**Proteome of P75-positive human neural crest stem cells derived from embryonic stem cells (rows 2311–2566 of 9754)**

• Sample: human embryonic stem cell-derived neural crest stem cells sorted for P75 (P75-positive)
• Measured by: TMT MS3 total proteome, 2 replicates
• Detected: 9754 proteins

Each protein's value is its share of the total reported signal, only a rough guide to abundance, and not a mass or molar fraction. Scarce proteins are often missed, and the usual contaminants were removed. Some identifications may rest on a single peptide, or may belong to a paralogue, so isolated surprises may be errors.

rank,gene_name,accession,protein_name,abundance (%),detected_in
2311,TOR1AIP2,Q8NFQ8,Torsin-1A-interacting protein 2,0.012,2/2
2312,CSNK1E,P49674,Casein kinase I isoform epsilon,0.012,2/2
2313,CWC27,Q6UX04,Spliceosome-associated protein CWC27 homolog,0.012,2/2
2314,MLH1,P40692,DNA mismatch repair protein Mlh1,0.012,2/2
2315,JPT1,Q9UK76,Jupiter microtubule associated homolog 1,0.012,2/2
2316,CDKN2AIP,Q9NXV6,CDKN2A-interacting protein,0.012,2/2
2317,AUH,Q13825,"Methylglutaconyl-CoA hydratase, mitochondrial",0.012,2/2
2318,POLR2H,P52434,"DNA-directed RNA polymerases I, II, and III subunit RPABC3",0.012,2/2
2319,KAT8,Q9H7Z6,Histone acetyltransferase KAT8,0.012,2/2
2320,RAB21,Q9UL25,Ras-related protein Rab-21,0.012,2/2
2321,CLIC5,Q9NZA1,Chloride intracellular channel protein 5,0.012,2/2
2322,UBA5,Q9GZZ9,Ubiquitin-like modifier-activating enzyme 5,0.012,2/2
2323,PFDN4,Q9NQP4,Prefoldin subunit 4,0.012,2/2
2324,DCXR,Q7Z4W1,L-xylulose reductase,0.012,2/2
2325,NEDD8,Q15843,Ubiquitin-like protein NEDD8,0.012,2/2
2326,UBE2G1,P62253,Ubiquitin-conjugating enzyme E2 G1,0.012,2/2
2327,CDH4,P55283,Cadherin-4,0.012,2/2
2328,UAP1,Q16222,UDP-N-acetylhexosamine pyrophosphorylase,0.012,2/2
2329,CHLSN,Q9BRJ6,Protein cholesin,0.012,2/2
2330,GYS1,P13807,"Glycogen [starch] synthase, muscle",0.012,2/2
2331,RPF2,Q9H7B2,Ribosome production factor 2 homolog,0.012,2/2
2332,CYFIP1,Q7L576,Cytoplasmic FMR1-interacting protein 1,0.012,2/2
2333,SRSF10,O75494,Serine/arginine-rich splicing factor 10,0.012,2/2
2334,PDPR,Q8NCN5,"Pyruvate dehydrogenase phosphatase regulatory subunit, mitochondrial",0.012,2/2
2335,CNOT10,Q9H9A5,CCR4-NOT transcription complex subunit 10,0.012,2/2
2336,ILKAP,Q9H0C8,Integrin-linked kinase-associated serine/threonine phosphatase 2C,0.012,2/2
2337,MCCC2,Q9HCC0,"Methylcrotonoyl-CoA carboxylase beta chain, mitochondrial",0.012,2/2
2338,ERO1A,Q96HE7,ERO1-like protein alpha,0.012,2/2
2339,AASDHPPT,Q9NRN7,L-aminoadipate-semialdehyde dehydrogenase-phosphopantetheinyl transferase,0.012,2/2
2340,HSD17B12,Q53GQ0,Very-long-chain 3-oxoacyl-CoA reductase,0.012,2/2
2341,HIF1AN,Q9NWT6,Hypoxia-inducible factor 1-alpha inhibitor,0.012,2/2
2342,TATDN1,Q6P1N9,Deoxyribonuclease TATDN1,0.012,2/2
2343,MAPK3,P27361,Mitogen-activated protein kinase 3,0.012,2/2
2344,PSME4,Q14997,Proteasome activator complex subunit 4,0.012,2/2
2345,MRPL32,Q9BYC8,Large ribosomal subunit protein bL32m,0.012,2/2
2346,ENG,P17813,Endoglin,0.012,1/2
2347,LRRFIP1,Q32MZ4,Leucine-rich repeat flightless-interacting protein 1,0.012,2/2
2348,MORC3,Q14149,MORC family CW-type zinc finger protein 3,0.012,2/2
2349,MAP2K1,Q02750,Dual specificity mitogen-activated protein kinase kinase 1,0.012,2/2
2350,TMA16,Q96EY4,Translation machinery-associated protein 16,0.012,2/2
2351,NUFIP2,Q7Z417,FMR1-interacting protein NUFIP2,0.012,2/2
2352,ACAD9,Q9H845,"Complex I assembly factor ACAD9, mitochondrial",0.012,2/2
2353,ASPSCR1,Q9BZE9,Tether containing UBX domain for GLUT4,0.012,2/2
2354,APPL2,Q8NEU8,DCC-interacting protein 13-beta,0.012,2/2
2355,LANCL1,O43813,Glutathione S-transferase LANCL1,0.012,2/2
2356,VCAN,P13611,Versican core protein,0.012,2/2
2357,TSC1,Q92574,Hamartin,0.012,2/2
2358,MED1,Q15648,Mediator of RNA polymerase II transcription subunit 1,0.012,2/2
2359,SDAD1,Q9NVU7,Protein SDA1 homolog,0.012,2/2
2360,CISD1,Q9NZ45,CDGSH iron-sulfur domain-containing protein 1,0.012,2/2
2361,ARPC5L,Q9BPX5,Actin-related protein 2/3 complex subunit 5-like protein,0.012,2/2
2362,FAM98A,Q8NCA5,Protein FAM98A,0.012,2/2
2363,AFAP1,Q8N556,Actin filament-associated protein 1,0.012,2/2
2364,NDC80,O14777,Kinetochore protein NDC80 homolog,0.012,2/2
2365,THOC7,Q6I9Y2,THO complex subunit 7,0.012,2/2
2366,RBM5,P52756,RNA-binding protein 5,0.012,2/2
2367,ISY1,Q9ULR0,Pre-mRNA-splicing factor ISY1 homolog,0.012,2/2
2368,RMDN1,Q96DB5,Regulator of microtubule dynamics protein 1,0.012,2/2
2369,PRMT3,O60678,Protein arginine N-methyltransferase 3,0.012,2/2
2370,BRIX1,Q8TDN6,Ribosome biogenesis protein BRX1 homolog,0.012,2/2
2371,KCTD15,Q96SI1,BTB/POZ domain-containing protein KCTD15,0.012,2/2
2372,DDX56,Q9NY93,Probable ATP-dependent RNA helicase DDX56,0.012,2/2
2373,NCOR1,O75376,Nuclear receptor corepressor 1,0.012,2/2
2374,TMTC3,Q6ZXV5,Protein O-mannosyl-transferase TMTC3,0.012,2/2
2375,AHSA1,O95433,Activator of 90 kDa heat shock protein ATPase homolog 1,0.012,2/2
2376,EXOSC6,Q5RKV6,Exosome complex component MTR3,0.012,2/2
2377,ADI1,Q9BV57,Acireductone dioxygenase,0.012,2/2
2378,STAM2,O75886,Signal transducing adapter molecule 2,0.012,2/2
2379,VPS50,Q96JG6,Syndetin,0.012,2/2
2380,SLC25A6,P12236,ADP/ATP translocase 3,0.012,2/2
2381,NVL,O15381,Nuclear valosin-containing protein-like,0.012,2/2
2382,UBE2V2,Q15819,Ubiquitin-conjugating enzyme E2 variant 2,0.012,2/2
2383,NT5C,Q8TCD5,"5'(3')-deoxyribonucleotidase, cytosolic type",0.012,2/2
2384,MTCH2,Q9Y6C9,Mitochondrial carrier homolog 2,0.012,2/2
2385,EPPK1,P58107,Epiplakin,0.012,2/2
2386,NSA2,O95478,Ribosome biogenesis protein NSA2 homolog,0.012,2/2
2387,EIF6,P56537,Eukaryotic translation initiation factor 6,0.012,2/2
2388,TRAF2,Q12933,TNF receptor-associated factor 2,0.012,2/2
2389,TMEM214,Q6NUQ4,Transmembrane protein 214,0.012,2/2
2390,CMAS,Q8NFW8,N-acylneuraminate cytidylyltransferase,0.012,2/2
2391,ACSF2,Q96CM8,"Medium-chain acyl-CoA ligase ACSF2, mitochondrial",0.012,2/2
2392,FAM234A,Q9H0X4,Protein FAM234A,0.012,2/2
2393,CAMSAP1,Q5T5Y3,Calmodulin-regulated spectrin-associated protein 1,0.012,2/2
2394,UBR7,Q8N806,Putative E3 ubiquitin-protein ligase UBR7,0.012,2/2
2395,TM9SF2,Q99805,Transmembrane 9 superfamily member 2,0.012,2/2
2396,NT5DC2,Q9H857,5'-nucleotidase domain-containing protein 2,0.012,2/2
2397,BCAS2,O75934,Pre-mRNA-splicing factor SPF27,0.012,2/2
2398,TRIM25,Q14258,E3 ubiquitin/ISG15 ligase TRIM25,0.012,2/2
2399,PGP,A6NDG6,Glycerol-3-phosphate phosphatase,0.012,2/2
2400,SCYL1,Q96KG9,N-terminal kinase-like protein,0.012,2/2
2401,MRPS35,P82673,Small ribosomal subunit protein mS35,0.012,2/2
2402,CNOT2,Q9NZN8,CCR4-NOT transcription complex subunit 2,0.012,2/2
2403,RER1,O15258,Protein RER1,0.012,2/2
2404,AKR7A2,O43488,Aflatoxin B1 aldehyde reductase member 2,0.012,2/2
2405,AFG2A,Q8NB90,ATPase family gene 2 protein homolog A,0.012,2/2
2406,SRM,P19623,Spermidine synthase,0.012,2/2
2407,PGRMC1,O00264,Membrane-associated progesterone receptor component 1,0.012,2/2
2408,NR6A1,Q15406,Nuclear receptor subfamily 6 group A member 1,0.012,1/2
2409,MEAK7,Q6P9B6,MTOR-associated protein MEAK7,0.012,2/2
2410,CHMP2A,O43633,Charged multivesicular body protein 2a,0.012,2/2
2411,PPFIA1,Q13136,Liprin-alpha-1,0.012,2/2
2412,CENPC,Q03188,Centromere protein C,0.012,2/2
2413,MRPL12,P52815,Large ribosomal subunit protein bL12m,0.012,2/2
2414,SOX3,P41225,Transcription factor SOX-3,0.012,2/2
2415,GOLPH3,Q9H4A6,Golgi phosphoprotein 3,0.012,2/2
2416,TRIP13,Q15645,Pachytene checkpoint protein 2 homolog,0.012,2/2
2417,EPN1,Q9Y6I3,Epsin-1,0.012,2/2
2418,CCDC93,Q567U6,Coiled-coil domain-containing protein 93,0.012,2/2
2419,AIMP1,Q12904,Aminoacyl tRNA synthase complex-interacting multifunctional protein 1,0.012,2/2
2420,POLR2G,P62487,DNA-directed RNA polymerase II subunit RPB7,0.012,2/2
2421,TFIP11,Q9UBB9,Tuftelin-interacting protein 11,0.012,2/2
2422,LAS1L,Q9Y4W2,Ribosomal biogenesis protein LAS1L,0.012,2/2
2423,ORC5,O43913,Origin recognition complex subunit 5,0.012,2/2
2424,GABPB1,Q06547,GA-binding protein subunit beta-1,0.012,2/2
2425,TMEM263,Q8WUH6,Transmembrane protein 263,0.012,2/2
2426,NCOR2,Q9Y618,Nuclear receptor corepressor 2,0.012,2/2
2427,TUT4,Q5TAX3,Terminal uridylyltransferase 4,0.012,2/2
2428,OCIAD1,Q9NX40,OCIA domain-containing protein 1,0.012,2/2
2429,DCX,O43602,Neuronal migration protein doublecortin,0.012,2/2
2430,RASA2,Q15283,Ras GTPase-activating protein 2,0.011,2/2
2431,ESF1,Q9H501,ESF1 homolog,0.011,2/2
2432,POLR2J,P52435,DNA-directed RNA polymerase II subunit RPB11-a,0.011,2/2
2433,ARHGEF7,Q14155,Rho guanine nucleotide exchange factor 7,0.011,2/2
2434,SHROOM3,Q8TF72,Protein Shroom3,0.011,2/2
2435,CMSS1,Q9BQ75,Protein CMSS1,0.011,2/2
2436,UBE2L3,P68036,Ubiquitin-conjugating enzyme E2 L3,0.011,2/2
2437,GMPPA,Q96IJ6,Mannose-1-phosphate guanylyltransferase regulatory subunit alpha,0.011,2/2
2438,AGRN,O00468,Agrin,0.011,2/2
2439,PHF23,Q9BUL5,PHD finger protein 23,0.011,2/2
2440,MRPL9,Q9BYD2,Large ribosomal subunit protein bL9m,0.011,2/2
2441,CCNT2,O60583,Cyclin-T2,0.011,2/2
2442,DIABLO,Q9NR28,Diablo IAP-binding mitochondrial protein,0.011,2/2
2443,PPP1R21,Q6ZMI0,Protein phosphatase 1 regulatory subunit 21,0.011,2/2
2444,CWC15,Q9P013,Spliceosome-associated protein CWC15 homolog,0.011,2/2
2445,NDUFV1,P49821,"NADH dehydrogenase [ubiquinone] flavoprotein 1, mitochondrial",0.011,2/2
2446,AHCYL1,O43865,S-adenosylhomocysteine hydrolase-like protein 1,0.011,2/2
2447,GLRX5,Q86SX6,"Glutaredoxin-related protein 5, mitochondrial",0.011,2/2
2448,LIMCH1,Q9UPQ0,LIM and calponin homology domains-containing protein 1,0.011,2/2
2449,NCK2,O43639,Cytoplasmic protein NCK2,0.011,2/2
2450,STRN,O43815,Striatin,0.011,2/2
2451,PNP,P00491,Purine nucleoside phosphorylase,0.011,2/2
2452,TARS2,Q9BW92,"Threonine--tRNA ligase, mitochondrial",0.011,2/2
2453,BOD1,Q96IK1,Biorientation of chromosomes in cell division protein 1,0.011,2/2
2454,RBM3,P98179,RNA-binding protein 3,0.011,2/2
2455,SETD2,Q9BYW2,Histone-lysine N-methyltransferase SETD2,0.011,2/2
2456,INTS1,Q8N201,Integrator complex subunit 1,0.011,2/2
2457,RPRD1B,Q9NQG5,Regulation of nuclear pre-mRNA domain-containing protein 1B,0.011,2/2
2458,DRG1,Q9Y295,Developmentally-regulated GTP-binding protein 1,0.011,2/2
2459,KIF2C,Q99661,Kinesin-like protein KIF2C,0.011,2/2
2460,CDC42BPA,Q5VT25,Serine/threonine-protein kinase MRCK alpha,0.011,2/2
2461,MRPL48,Q96GC5,Large ribosomal subunit protein mL48,0.011,2/2
2462,NOVA2,Q9UNW9,RNA-binding protein Nova-2,0.011,2/2
2463,TMEM43,Q9BTV4,Transmembrane protein 43,0.011,2/2
2464,RUFY1,Q96T51,RUN and FYVE domain-containing protein 1,0.011,2/2
2465,EXOC6B,Q9Y2D4,Exocyst complex component 6B,0.011,2/2
2466,FXN,Q16595,"Frataxin, mitochondrial",0.011,2/2
2467,NPTN,Q9Y639,Neuroplastin,0.011,2/2
2468,DMD,P11532,Dystrophin,0.011,2/2
2469,HCCS,P53701,Holocytochrome c-type synthase,0.011,2/2
2470,ITPR1,Q14643,"Inositol 1,4,5-trisphosphate-gated calcium channel ITPR1",0.011,2/2
2471,TBC1D9B,Q66K14,TBC1 domain family member 9B,0.011,2/2
2472,ELMO2,Q96JJ3,Engulfment and cell motility protein 2,0.011,2/2
2473,ANXA3,P12429,Annexin A3,0.011,2/2
2474,SSNA1,O43805,Microtubule nucleation factor SSNA1,0.011,2/2
2475,ATP6V1D,Q9Y5K8,V-type proton ATPase subunit D,0.011,2/2
2476,HSD17B11,Q8NBQ5,Estradiol 17-beta-dehydrogenase 11,0.011,2/2
2477,TOMM5,Q8N4H5,Mitochondrial import receptor subunit TOM5 homolog,0.011,2/2
2478,UFC1,Q9Y3C8,Ubiquitin-fold modifier-conjugating enzyme 1,0.011,2/2
2479,RAB6A,P20340,Ras-related protein Rab-6A,0.011,2/2
2480,NUDCD1,Q96RS6,NudC domain-containing protein 1,0.011,2/2
2481,SRPRA,P08240,Signal recognition particle receptor subunit alpha,0.011,2/2
2482,USF2,Q15853,Upstream stimulatory factor 2,0.011,2/2
2483,EXT2,Q93063,Exostosin-2,0.011,2/2
2484,RAB3C,Q96E17,Ras-related protein Rab-3C,0.011,2/2
2485,GNL1,P36915,Guanine nucleotide-binding protein-like 1,0.011,2/2
2486,PLCH1,Q4KWH8,"1-phosphatidylinositol 4,5-bisphosphate phosphodiesterase eta-1",0.011,2/2
2487,DNAJC19,Q96DA6,Mitochondrial import inner membrane translocase subunit TIM14,0.011,2/2
2488,ZC3H13,Q5T200,Zinc finger CCCH domain-containing protein 13,0.011,2/2
2489,RSBN1,Q5VWQ0,Lysine-specific demethylase 9,0.011,2/2
2490,MRE11,P49959,Double-strand break repair protein MRE11,0.011,2/2
2491,BLVRB,P30043,Flavin reductase (NADPH),0.011,2/2
2492,MRPL45,Q9BRJ2,Large ribosomal subunit protein mL45,0.011,2/2
2493,SORT1,Q99523,Sortilin,0.011,2/2
2494,OSBPL1A,Q9BXW6,Oxysterol-binding protein-related protein 1,0.011,2/2
2495,CKB,P12277,Creatine kinase B-type,0.011,2/2
2496,NUDT3,O95989,Diphosphoinositol polyphosphate phosphohydrolase 1,0.011,2/2
2497,DHX57,Q6P158,Putative ATP-dependent RNA helicase DHX57,0.011,2/2
2498,NMT2,O60551,Glycylpeptide N-tetradecanoyltransferase 2,0.011,2/2
2499,SEL1L,Q9UBV2,Protein sel-1 homolog 1,0.011,2/2
2500,ROR2,Q01974,Tyrosine-protein kinase transmembrane receptor ROR2,0.011,2/2
2501,TACC2,O95359,Transforming acidic coiled-coil-containing protein 2,0.011,2/2
2502,FRMD4A,Q9P2Q2,FERM domain-containing protein 4A,0.011,2/2
2503,RPRD2,Q5VT52,Regulation of nuclear pre-mRNA domain-containing protein 2,0.011,2/2
2504,MOB1B,Q7L9L4,MOB kinase activator 1B,0.011,2/2
2505,TCEAL4,Q96EI5,Transcription elongation factor A protein-like 4,0.011,2/2
2506,NXN,Q6DKJ4,Nucleoredoxin,0.011,2/2
2507,OS9,Q13438,Protein OS-9,0.011,2/2
2508,WFS1,O76024,Wolframin,0.011,2/2
2509,PGAM5,Q96HS1,"Serine/threonine-protein phosphatase PGAM5, mitochondrial",0.011,2/2
2510,PPP1R2,P41236,Protein phosphatase inhibitor 2,0.011,2/2
2511,GRIPAP1,Q4V328,GRIP1-associated protein 1,0.011,2/2
2512,AHDC1,Q5TGY3,Transcription factor Gibbin,0.011,2/2
2513,CFAP20,Q9Y6A4,Cilia- and flagella-associated protein 20,0.011,2/2
2514,GPC6,Q9Y625,Glypican-6,0.011,2/2
2515,SMC6,Q96SB8,Structural maintenance of chromosomes protein 6,0.011,2/2
2516,YAP1,P46937,Transcriptional coactivator YAP1,0.011,2/2
2517,PAM,P19021,Peptidyl-glycine alpha-amidating monooxygenase,0.011,2/2
2518,GGPS1,O95749,Geranylgeranyl pyrophosphate synthase,0.011,2/2
2519,EDC3,Q96F86,Enhancer of mRNA-decapping protein 3,0.011,2/2
2520,GRWD1,Q9BQ67,Glutamate-rich WD repeat-containing protein 1,0.011,2/2
2521,GSPT2,Q8IYD1,Eukaryotic peptide chain release factor GTP-binding subunit ERF3B,0.011,2/2
2522,ARFIP1,P53367,Arfaptin-1,0.011,2/2
2523,NOL11,Q9H8H0,Nucleolar protein 11,0.011,2/2
2524,ABR,Q12979,Active breakpoint cluster region-related protein,0.011,2/2
2525,CLTB,P09497,Clathrin light chain B,0.011,2/2
2526,NDUFS4,O43181,"NADH dehydrogenase [ubiquinone] iron-sulfur protein 4, mitochondrial",0.011,2/2
2527,ZPR1,O75312,Zinc finger protein ZPR1,0.011,2/2
2528,NDUFS8,O00217,"NADH dehydrogenase [ubiquinone] iron-sulfur protein 8, mitochondrial",0.011,2/2
2529,RRP9,O43818,U3 small nucleolar RNA-interacting protein 2,0.011,2/2
2530,CDK7,P50613,Cyclin-dependent kinase 7,0.011,2/2
2531,PACS1,Q6VY07,Phosphofurin acidic cluster sorting protein 1,0.011,2/2
2532,SENP3,Q9H4L4,Sentrin-specific protease 3,0.011,2/2
2533,STXBP3,O00186,Syntaxin-binding protein 3,0.011,2/2
2534,COX5A,P20674,"Cytochrome c oxidase subunit 5A, mitochondrial",0.011,2/2
2535,PRKAA1,Q13131,5'-AMP-activated protein kinase catalytic subunit alpha-1,0.011,2/2
2536,USP8,P40818,Ubiquitin carboxyl-terminal hydrolase 8,0.011,2/2
2537,HTT,P42858,Huntingtin,0.011,2/2
2538,CDK2,P24941,Cyclin-dependent kinase 2,0.011,2/2
2539,CSK,P41240,Tyrosine-protein kinase CSK,0.011,2/2
2540,PRKCA,P17252,Protein kinase C alpha type,0.011,2/2
2541,PPME1,Q9Y570,Protein phosphatase methylesterase 1,0.011,2/2
2542,RNF213,Q63HN8,E3 ubiquitin-protein ligase RNF213,0.011,2/2
2543,ELAC2,Q9BQ52,Zinc phosphodiesterase ELAC protein 2,0.011,2/2
2544,MPDZ,O75970,Multiple PDZ domain protein,0.011,2/2
2545,IFIT5,Q13325,Interferon-induced protein with tetratricopeptide repeats 5,0.011,2/2
2546,DOCK6,Q96HP0,Dedicator of cytokinesis protein 6,0.011,2/2
2547,STAU2,Q9NUL3,Double-stranded RNA-binding protein Staufen homolog 2,0.011,2/2
2548,MYH14,Q7Z406,Myosin-14,0.011,2/2
2549,SNRPG,P62308,Small nuclear ribonucleoprotein G,0.011,2/2
2550,STK24,Q9Y6E0,Serine/threonine-protein kinase 24,0.011,2/2
2551,TMEM109,Q9BVC6,Voltage-gated monoatomic cation channel TMEM109,0.011,2/2
2552,VPS33B,Q9H267,Vacuolar protein sorting-associated protein 33B,0.011,2/2
2553,RPS6KA1,Q15418,Ribosomal protein S6 kinase alpha-1,0.011,2/2
2554,BDH2,Q9BUT1,Dehydrogenase/reductase SDR family member 6,0.011,2/2
2555,UGGT2,Q9NYU1,UDP-glucose:glycoprotein glucosyltransferase 2,0.011,2/2
2556,SMN1,Q16637,Survival motor neuron protein,0.011,2/2
2557,CREBBP,Q92793,CREB-binding protein,0.011,2/2
2558,KPNA1,P52294,Importin subunit alpha-5,0.011,2/2
2559,RB1,P06400,Retinoblastoma-associated protein,0.011,2/2
2560,ARID3B,Q8IVW6,AT-rich interactive domain-containing protein 3B,0.011,2/2
2561,NGLY1,Q96IV0,Peptide-N(4)-(N-acetyl-beta-glucosaminyl)asparagine amidase,0.011,2/2
2562,SRFBP1,Q8NEF9,Serum response factor-binding protein 1,0.011,2/2
2563,NEDD1,Q8NHV4,Protein NEDD1,0.011,2/2
2564,COPZ1,P61923,Coatomer subunit zeta-1,0.011,2/2
2565,ACP2,P11117,Lysosomal acid phosphatase,0.011,2/2
2566,CAMSAP2,Q08AD1,Calmodulin-regulated spectrin-associated protein 2,0.011,2/2